**Chlorocebus sabaeus Tubulin-specific chaperone A (A0A0D9SAW4)**

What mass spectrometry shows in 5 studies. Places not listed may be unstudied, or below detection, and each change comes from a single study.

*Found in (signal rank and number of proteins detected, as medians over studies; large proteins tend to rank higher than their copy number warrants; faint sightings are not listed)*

Vero E6 cells (Chlorocebus sabaeus with Severe acute respiratory syndrome coronavirus 2): #780 of 4300 (4 studies, 660 to 1200)
Vero E6 cells: #1200 of 5100 (2 studies, 1100 to 1400)
COS-7 cells: #1900 of 7900 (1 study)